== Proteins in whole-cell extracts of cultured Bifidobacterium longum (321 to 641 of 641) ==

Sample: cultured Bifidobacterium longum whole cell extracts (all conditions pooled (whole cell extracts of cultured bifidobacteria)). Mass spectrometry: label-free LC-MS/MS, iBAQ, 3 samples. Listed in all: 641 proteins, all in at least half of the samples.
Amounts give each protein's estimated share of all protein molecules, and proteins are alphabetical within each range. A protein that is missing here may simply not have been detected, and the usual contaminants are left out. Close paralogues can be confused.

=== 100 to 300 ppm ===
id,description
Bif2_00310,cell division protein CrgA
Bif2_00650,DnaJ-class molecular chaperone with C-terminal Zn finger domain
Bif2_00665,"Phenylacetate-coenzyme A ligase PaaK, adenylate-forming domain family"
Bif2_00985,OpcA protein
Bif2_01015,signal recognition particle-docking protein FtsY
Bif2_01550,Glycerol-3-phosphate dehydrogenase
Bif2_01555,D-alanine--D-alanine ligase
Bif2_01590,Aspartate ammonia-lyase
Bif2_01830,ribonuclease III
Bif2_01880,ribonuclease PH
Bif2_02255,"dTDP-glucose 4,6-dehydratase"
Bif2_02265,glucose-1-phosphate thymidylyltransferase RfbA
Bif2_02325,NAD(+) diphosphatase
Bif2_02415,DNA-directed RNA polymerase subunit beta
Bif2_02520,Peptide deformylase 1
Bif2_02845,Phosphoribosylamine-glycine ligase
Bif2_02875,"putative sugar epimerase, cupin superfamily"
Bif2_03230,argininosuccinate synthase
Bif2_03280,"Ribonucleotide monophosphatase NagD, HAD superfamily"
Bif2_03795,NAD+ synthase
Bif2_03805,formate C-acetyltransferase
Bif2_03875,tRNA 5-hydroxyU34 O-methylase TrmR/YrrM
Bif2_04085,"Phosphate transport regulator YkaA, distantly related to PhoU, UPF0111/DUF47 family"
Bif2_04195,"Fructose 2,6-bisphosphatase"
Bif2_04210,alanine--tRNA ligase
Bif2_04250,CTP synthase
Bif2_04310,"Purine nucleoside phosphoramidase/Ap4A hydrolase, histidine triade (HIT) family"
Bif2_04670,Orotate phosphoribosyltransferase
Bif2_04940,ribulose-phosphate 3-epimerase
Bif2_06765,translation initiation factor IF-3
Bif2_06865,Dipeptide transport system permease protein DppB
Bif2_07070,bifunctional 1-(5-phosphoribosyl)-5-((5-phosphoribosylamino)methylideneamino)imidazole-4-carboxamide isomerase/phosphoribosylanthranilate isomerase PriA
Bif2_07500,carbamoyl-phosphate synthase large subunit
Bif2_07895,ATPase family associated with various cellular activities (AAA)
Bif2_08440,"Aldo/keto reductase, related to diketogulonate reductase"
Bif2_08520,dihydropteroate synthase
Bif2_08665,"Cell wall-associated hydrolase, NlpC_P60 family"
Bif2_08775,N-acetylhexosamine 1-kinase
Bif2_08795,"ABC sugar transport system, periplasmic component"
Bif2_09065,50S ribosomal protein L2
Bif2_09865,Alpha-N-arabinofuranosidase 1
Bif2_09915,Methionine--tRNA ligase
Bif2_10050,DUF4235 domain-containing protein
Bif2_10230,"Endo-1,4-beta-xylanase"
Bif2_10245,DUF4032 domain-containing protein
Bif2_10265,Fimbrial protein

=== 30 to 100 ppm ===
id,protein
Bif2_00175,Carbonic anhydrase
Bif2_00250,G-PROTEIN-RECEP-F1-2 domain-containing protein
Bif2_00260,Threonine/serine exporter family protein
Bif2_00280,tryptophan--tRNA ligase
Bif2_00330,Stk1 family PASTA domain-containing Ser/Thr kinase
Bif2_00350,Serine/threonine protein phosphatase PrpC
Bif2_00400,aromatic amino acid DMT transporter YddG
Bif2_00480,"Lead, cadmium, copper, zinc and mercury transporting P-type ATPase"
Bif2_00505,class II fructose-bisphosphate aldolase
Bif2_00510,adenylosuccinate synthase
Bif2_00570,MFS domain-containing protein
Bif2_00760,Aspartate kinase
Bif2_00765,aspartate-semialdehyde dehydrogenase
Bif2_00940,Efflux ABC transporter permease
Bif2_01000,C69 family dipeptidase
Bif2_01100,Pyridoxal phosphate homeostasis protein
Bif2_01105,ribose-phosphate diphosphokinase
Bif2_01120,Single-stranded DNA-binding protein
Bif2_01195,"Protein N-acetyltransferase, RimJ/RimL family"
Bif2_01210,Protoporphyrinogen oxidase HemY/PPOX
Bif2_01220,chorismate mutase
Bif2_01280,Type-2 restriction enzyme AplI
Bif2_01460,homoserine O-succinyltransferase
Bif2_01520,Lipoprotein
Bif2_01545,1-acyl-sn-glycerol-3-phosphate acyltransferase
Bif2_01635,"Sugar or nucleoside kinase, ribokinase family"
Bif2_01735,phosphate ABC transporter ATP-binding protein PstB
Bif2_01785,signal recognition particle protein
Bif2_01820,acetolactate synthase small subunit
Bif2_01825,acetolactate synthase large subunit
Bif2_01840,DNA-binding protein
Bif2_01885,dITP/XTP pyrophosphatase
Bif2_02020,signal peptidase I
Bif2_02045,L-arabinose isomerase
Bif2_02060,"ABC-type transport system involved in lipoprotein release, permease component LolC"
Bif2_02065,"ABC-type transport system involved in lipoprotein release, permease component LolC"
Bif2_02075,Long-chain acyl-CoA synthetase (AMP-forming)
Bif2_02260,"dTDP-4-dehydrorhamnose 3,5-epimerase"
Bif2_02285,Low molecular weight phosphotyrosine protein phosphatase
Bif2_02315,ADP-ribose pyrophosphatase
Bif2_02345,3-isopropylmalate dehydrogenase
Bif2_02360,"Penicillin-binding protein 1B/1F, peptidoglycan transglycosylase/transpeptidase"
Bif2_02365,"2,4-dienoyl-CoA reductase or related NADH-dependent reductase, Old Yellow Enzyme (OYE) family"
Bif2_02370,quinone-dependent dihydroorotate dehydrogenase
Bif2_02395,UPF0210 protein BLA_0552
Bif2_02420,DNA-directed RNA polymerase subunit beta
Bif2_02480,4-hydroxy-tetrahydrodipicolinate reductase
Bif2_02485,4-hydroxy-tetrahydrodipicolinate synthase
Bif2_02490,mRNA degradation ribonuclease J1/J2
Bif2_02515,phosphoglucosamine mutase
Bif2_02545,Surface antigen
Bif2_02600,Beta-galactosidase III
Bif2_02700,"Serine transporter YbeC, amino acid:H+ symporter family"
Bif2_02745,Asparaginase
Bif2_02765,Alpha-L-arabinofuranosidase
Bif2_02830,ABC transporter substrate-binding protein
Bif2_02850,Phosphoribosylformylglycinamidine cyclo-ligase
Bif2_02865,"ABC-type amino acid transport system, permease component"
Bif2_03020,Threonine dehydrogenase or related Zn-dependent dehydrogenase
Bif2_03145,DUF4191 domain-containing protein
Bif2_03160,Acetylornithine deacetylase/Succinyl-diaminopimelate desuccinylase or related deacylase
Bif2_03190,phenylalanine--tRNA ligase subunit beta
Bif2_03215,acetylornithine transaminase
Bif2_03235,argininosuccinate lyase
Bif2_03270,tyrosine--tRNA ligase
Bif2_03475,"Anionic cell wall polymer biosynthesis enzyme TagV/TagU, LytR-Cps2A-Psr (LCP) family (peptidoglycan teichoic acid transferase)"
Bif2_03520,"DNA-binding response regulator, OmpR family, contains REC and winged-helix (wHTH) domain"
Bif2_03530,"RNA polymerase-interacting regulator, CarD/CdnL/TRCF family"
Bif2_03555,bifunctional methylenetetrahydrofolate dehydrogenase/methenyltetrahydrofolate cyclohydrolase
Bif2_03630,Beta-galactosidase/beta-glucuronidase
Bif2_03650,3-phosphoshikimate 1-carboxyvinyltransferase
Bif2_03660,phosphate acetyltransferase
Bif2_03755,glutamine-hydrolyzing GMP synthase
Bif2_03790,Metal-dependent amidase/aminoacylase/carboxypeptidase
Bif2_03905,pyridoxamine kinase
Bif2_03935,Proline iminopeptidase
Bif2_03940,pyrroline-5-carboxylate reductase
Bif2_04160,xanthine phosphoribosyltransferase
Bif2_04230,chorismate synthase
Bif2_04290,glucose-1-phosphate adenylyltransferase
Bif2_04330,
Bif2_04370,MazG domain-containing protein
Bif2_04475,Glycosyltransferase involved in cell wall bisynthesis
Bif2_04645,aspartate carbamoyltransferase regulatory subunit
Bif2_04930,tryptophan synthase subunit alpha
Bif2_05615,bifunctional phosphoribosylaminoimidazolecarboxamide formyltransferase/IMP cyclohydrolase
Bif2_05630,ADP-forming succinate--CoA ligase subunit beta
Bif2_05635,adenine phosphoribosyltransferase
Bif2_05745,HTH cro/C1-type domain-containing protein
Bif2_05940,
Bif2_06080,L-lactate dehydrogenase
Bif2_06100,DNA-binding protein WhiA
Bif2_06255,GuaB3 family IMP dehydrogenase-related protein
Bif2_06260,NADP-dependent isocitrate dehydrogenase
Bif2_06325,leucine--tRNA ligase
Bif2_06335,Mg2+ and Co2+ transporter CorA
Bif2_06475,1-acyl-sn-glycerol-3-phosphate acyltransferase
Bif2_06615,aconitate hydratase AcnA
Bif2_06745,ABC transporter
Bif2_06820,"UDP-N-acetylmuramoyl-L-alanyl-D-glutamate--2,6-diaminopimelate ligase"
Bif2_06945,UDP-N-acetylmuramate--L-alanine ligase
Bif2_06960,UDP-N-acetylmuramoyl-L-alanine--D-glutamate ligase
Bif2_06965,phospho-N-acetylmuramoyl-pentapeptide-transferase
Bif2_06970,UDP-N-acetylmuramyl pentapeptide synthase
Bif2_07250,glycine--tRNA ligase
Bif2_07375,DUF2342 domain-containing protein
Bif2_07495,orotidine-5-phosphate decarboxylase
Bif2_07630,"Glycosyltransferase, GT2 family"
Bif2_07770,histidine--tRNA ligase
Bif2_07860,"DNA-binding response regulator, OmpR family, contains REC and winged-helix (wHTH) domain"
Bif2_07945,adenylosuccinate lyase
Bif2_07970,"Archaeal fructose-1,6-bisphosphatase or related enzyme, inositol monophosphatase family"
Bif2_08070,mupirocin-resistant isoleucine--tRNA ligase
Bif2_08145,Glutamate--cysteine ligase
Bif2_08180,exodeoxyribonuclease VII small subunit
Bif2_08290,proline--tRNA ligase
Bif2_08330,L-threonylcarbamoyladenylate synthase
Bif2_08500,energy-dependent translational throttle protein EttA
Bif2_08515,2-amino-4-hydroxy-6-hydroxymethyldihydropteridine diphosphokinase
Bif2_08525,GTP cyclohydrolase I FolE
Bif2_08565,"Glycosyltransferase, catalytic subunit of cellulose synthase and poly-beta-1,6-N-acetylglucosamine synthase"
Bif2_08575,"Glycosyltransferase, catalytic subunit of cellulose synthase and poly-beta-1,6-N-acetylglucosamine synthase"
Bif2_08650,thymidylate synthase
Bif2_08685,phosphoserine transaminase
Bif2_08715,lysine--tRNA ligase
Bif2_08740,Dipeptidyl aminopeptidase/acylaminoacyl peptidase
Bif2_08895,30S ribosome-binding factor RbfA
Bif2_09095,bifunctional acetaldehyde-CoA/alcohol dehydrogenase
Bif2_09120,4-alpha-glucanotransferase
Bif2_09135,Phosphoglycerate dehydrogenase or related dehydrogenase
Bif2_09175,UDP-N-acetylenolpyruvoylglucosamine reductase
Bif2_09210,Membrane-associated protein
Bif2_09240,Helicase
Bif2_09350,3-oxoacyl-ACP reductase domain of yeast-type fatty acid synthase FAS1
Bif2_09445,
Bif2_09495,Nucleoside triphosphate pyrophosphatase/Nudix hydrolase fusion protein
Bif2_09500,homoserine kinase
Bif2_09515,arginine--tRNA ligase
Bif2_09575,RNA degradosome polyphosphate kinase
Bif2_09595,uracil phosphoribosyltransferase
Bif2_09675,Alpha-L-Rha alpha-1 2-L-rhamnosyltransferase/alpha-L-Rha alpha-1 3-L-rhamnosyltransferase
Bif2_09725,dTDP-4-dehydrorhamnose reductase
Bif2_09730,glucose-1-phosphate thymidylyltransferase RfbA
Bif2_09755,Putative glycosyltransferase YkoT
Bif2_09790,putative glutamine amidotransferase YafJ
Bif2_09835,Alpha-N-arabinofuranosidase
Bif2_09850,Family 43 glycosylhydrolase
Bif2_10045,Broad specificity phosphatase PhoE
Bif2_10100,"NAD-dependent protein deacetylase, SIR2 family"
Bif2_10105,threonine ammonia-lyase
Bif2_10390,Virulence factor MviN
Bif2_10395,thioredoxin-disulfide reductase
Bif2_10445,"Chromosome segregation protein Spo0J, contains ParB-like nuclease domain"

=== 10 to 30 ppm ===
id,name
Bif2_00015,DNA polymerase III subunit beta
Bif2_00030,DNA topoisomerase (ATP-hydrolyzing) subunit B
Bif2_00035,DNA gyrase subunit A
Bif2_00080,Restriction endonuclease BglII
Bif2_00235,DUF1906 domain-containing protein
Bif2_00370,"Lysophospholipase, alpha-beta hydrolase superfamily"
Bif2_00440,DUF262 domain-containing protein
Bif2_00565,sucrose phosphorylase
Bif2_00590,ketol-acid reductoisomerase
Bif2_00670,Acyl-CoA reductase
Bif2_00790,peptidoglycan glycosyltransferase
Bif2_01070,Multiple sugar-binding protein
Bif2_01155,Plastocyanin domain containing protein
Bif2_01600,DUF2974 domain-containing protein
Bif2_01665,Copper oxidase (laccase) domain
Bif2_01670,2-C-methyl-D-erythritol 4-phosphate cytidylyltransferase
Bif2_01795,cysteine--tRNA ligase
Bif2_02040,L-ribulose-5-phosphate 4-epimerase
Bif2_02085,thiol reductant ABC exporter subunit CydD
Bif2_02155,Polysaccharide biosynthesis tyrosine autokinase
Bif2_02180,UDP-glucose 6-dehydrogenase
Bif2_02355,cAMP-binding domain of CRP or a regulatory subunit of cAMP-dependent protein kinases
Bif2_02375,"DNA-binding transcriptional regulator of sugar metabolism, DeoR/GlpR family"
Bif2_02575,glutamine--fructose-6-phosphate transaminase (isomerizing)
Bif2_02665,Cystathionine beta-synthase
Bif2_02670,cystathionine gamma-synthase
Bif2_02705,alanine racemase
Bif2_02815,5-(carboxyamino)imidazole ribonucleotide synthase
Bif2_02940,formate-dependent phosphoribosylglycinamide formyltransferase
Bif2_03400,"Pyridoxal reductase PdxI or related oxidoreductase, aldo/keto reductase family"
Bif2_03485,"Glycosyltransferase, GT2 family"
Bif2_03525,"1,4-alpha-glucan branching protein GlgB"
Bif2_03605,Nif3-like dinuclear metal center hexameric protein
Bif2_04325,"Hemolysin-related protein, contains CBS domains, UPF0053 family"
Bif2_04605,Abhydrolase-2 domain-containing protein
Bif2_04665,dihydroorotate dehydrogenase
Bif2_04925,bifunctional indole-3-glycerol phosphate synthase/tryptophan synthase subunit beta
Bif2_04950,ATP phosphoribosyltransferase
Bif2_05580,"putative DNA-binding transcriptional regulator YobV, contains HTH and WYL domains"
Bif2_05585,UDP-N-acetylglucosamine pyrophosphorylase
Bif2_05595,bifunctional cytidylate kinase/GTPase Der
Bif2_05600,"Pseudouridylate synthase RsuA, specific for 16S rRNA U516 and 23S rRNA U2605"
Bif2_05665,"Purine nucleoside phosphoramidase/Ap4A hydrolase, histidine triade (HIT) family"
Bif2_06090,triose-phosphate isomerase
Bif2_06180,heme ABC exporter ATP-binding protein CcmA
Bif2_06285,tRNA (adenosine(37)-N6)-threonylcarbamoyltransferase complex transferase subunit TsaD
Bif2_06440,"Sugar or nucleoside kinase, ribokinase family"
Bif2_06520,recombinase RecA
Bif2_06545,DNA translocase FtsK
Bif2_06595,N-acetyltransferase domain-containing protein
Bif2_06815,"DNA-directed RNA polymerase specialized sigma subunit, sigma24 family"
Bif2_06835,Folylpolyglutamate synthase/Dihydropteroate synthase
Bif2_06940,Cell division septal protein FtsQ
Bif2_06950,UDP-N-acetylglucosamine--N-acetylmuramyl-(pentapeptide) pyrophosphoryl-undecaprenol N-acetylglucosamine transferase
Bif2_07005,phosphoglycerate dehydrogenase
Bif2_07040,16S rRNA G1207 methylase RsmC
Bif2_07080,Structural protein
Bif2_07340,Alpha/beta hydrolase
Bif2_07385,"putative kinase, aminoglycoside phosphotransferase (APT) family"
Bif2_07450,Cystathionine beta-lyase/cystathionine gamma-synthase
Bif2_07610,Energy-coupling factor transporter ATP-binding protein EcfA3
Bif2_07615,Aspartate/methionine/tyrosine aminotransferase
Bif2_07845,DUF3027 domain-containing protein
Bif2_08110,"ABC-type multidrug transport system, ATPase and permease component"
Bif2_08170,anaerobic ribonucleoside-triphosphate reductase
Bif2_08345,"ABC-type branched-chain amino acid transport system, ATPase component LivG"
Bif2_08780,"1,3-beta-galactosyl-N-acetylhexosamine phosphorylase"
Bif2_08900,translation initiation factor IF-2
Bif2_09355,"Acetyl-CoA carboxylase, carboxyltransferase component"
Bif2_09360,"Acetyl/propionyl-CoA carboxylase, alpha subunit"
Bif2_09465,succinyl-diaminopimelate desuccinylase
Bif2_09510,diaminopimelate decarboxylase
Bif2_09660,Glycosyltransferase involved in cell wall biogenesis
Bif2_09680,PS-pyruv-trans domain-containing protein
Bif2_09695,Glucosyl transferase GtrII
Bif2_09785,HD domain-containing protein
Bif2_09795,putative potassium transport system protein Kup 2
Bif2_09855,GH43-C domain-containing protein
Bif2_09870,"ABC-type multidrug transport system, ATPase and permease component"
Bif2_09880,Alpha-galactosidase
Bif2_10060,"Uncharacterized membrane protein YhgE, phage infection protein (PIP) family"
Bif2_10110,Glycosidase/amylase (phosphorylase)
Bif2_10185,Alpha-galactosidase
Bif2_10195,NhaP-type Na+/H+ or K+/H+ antiporter
Bif2_10350,Resuscitation-promoting factor Rpf2
Bif2_10380,MucBP domain-containing protein
Bif2_10455,16S rRNA (guanine(527)-N(7))-methyltransferase RsmG

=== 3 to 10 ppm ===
id,protein name
Bif2_00365,Dipeptidyl aminopeptidase/acylaminoacyl peptidase
Bif2_00605,4-alpha-glucanotransferase
Bif2_00630,"Glycosyl hydrolase, family 31"
Bif2_00720,"Phosphatidylglycerol kinase, diacylglycerol kinase family"
Bif2_00805,type I DNA topoisomerase
Bif2_01045,UDP-N-acetylmuramyl tripeptide synthase
Bif2_01215,transcription termination factor Rho
Bif2_01800,"GMP synthase, glutamine amidotransferase domain"
Bif2_02035,Putative L-ribulokinase
Bif2_02145,Galactosyl transferase
Bif2_02840,Acyl-CoA reductase or other NAD-dependent aldehyde dehydrogenase
Bif2_03515,Signal transduction histidine kinase
Bif2_03600,DNA polymerase I
Bif2_04465,GHL domain-containing protein
Bif2_04610,tRNA A58 N-methylase Trm61
Bif2_04655,orotidine-5-phosphate decarboxylase
Bif2_06040,heat-inducible transcriptional repressor HrcA
Bif2_06295,tRNA (adenosine(37)-N6)-threonylcarbamoyltransferase complex dimerization subunit type 1 TsaB
Bif2_06990,16S rRNA (cytosine(1402)-N(4))-methyltransferase RsmH
Bif2_07595,Tetratricopeptide (TPR) repeat
Bif2_07855,Signal transduction histidine kinase
Bif2_08075,Bifunctional PLP-dependent enzyme with beta-cystathionase and maltose regulon repressor activities
Bif2_08105,"ABC-type multidrug transport system, ATPase and permease component"
Bif2_08160,Activator of (R)-2-hydroxyglutaryl-CoA dehydratase
Bif2_08695,Signal transduction histidine kinase
Bif2_09460,Ribonuclease G or E
Bif2_09535,Bifunctional PLP-dependent enzyme with beta-cystathionase and maltose regulon repressor activities
Bif2_09540,UDP-N-acetylglucosamine 1-carboxyvinyltransferase
Bif2_09600,23S rRNA (pseudouridine(1915)-N(3))-methyltransferase RlmH
Bif2_09945,ABC transporter transmembrane region family protein

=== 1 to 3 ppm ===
id,protein name
Bif2_00730,DNA polymerase III subunit gamma and tau
Bif2_01945,BREX system P-loop protein BrxC
Bif2_01965,BREX-1 system phosphatase PglZ type A
Bif2_02150,DUF4012 domain-containing protein
Bif2_06400,"(p)ppGpp synthase/hydrolase, HD superfamily"